PF3D7_0303100, CLP1 P-loop domain-containing protein, putative, Plasmodium falciparum

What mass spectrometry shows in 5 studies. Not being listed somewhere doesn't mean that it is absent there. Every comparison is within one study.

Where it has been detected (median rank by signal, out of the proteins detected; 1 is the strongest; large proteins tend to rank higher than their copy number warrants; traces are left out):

- cultured cells (Plasmodium falciparum with Homo sapiens) | no. 820 of 2500 (1 study)
- stage V gametocytes | no. 1000 of 2300 (1 study)
- gametocytes | no. 1600 of 4300 (1 study)
- asexual blood stage (Plasmodium falciparum with Homo sapiens) | no. 2100 of 5900 (1 study)
- cultured cells | no. 1900 of 3800 (2 studies, 1600 to 2200)